## MDGA2, MAM domain-containing glycosylphosphatidylinositol anchor protein 2 in Homo sapiens

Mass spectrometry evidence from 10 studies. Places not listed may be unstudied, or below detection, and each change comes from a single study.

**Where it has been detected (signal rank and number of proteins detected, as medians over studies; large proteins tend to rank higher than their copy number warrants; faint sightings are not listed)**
cerebrospinal fluid  #940 of 1300 (3 studies, 780 to 1100)
prefrontal cortex  #3100 of 8500 (1 study)
iPSC-derived cortical neurons  #2300 of 4600 (1 study)
temporal cortex  #2700 of 4300 (1 study)

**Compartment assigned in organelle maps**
plasma membrane  iNeurons

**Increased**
10-week cortical organoids differentiated from human induced pluripotent stem cells vs human induced pluripotent stem cells (UCLiOO017-A-1 line); cortical organoids (IDMA medium) vs undifferentiated iPSCs: quantified only in IDMA organoid (n=3)
human neural stem cells differentiated in culture for 14 days vs human neural stem cells in culture; 14 days of differentiation (PBS) vs undifferentiated: quantified only in PBS (n=3)
human iPSC-derived cells carrying doxycycline-inducible NGN2, cultured feeder-free; day 14 of neuronal induction vs undifferentiated iPSCs: quantified only in Day 14 neurons (n=3)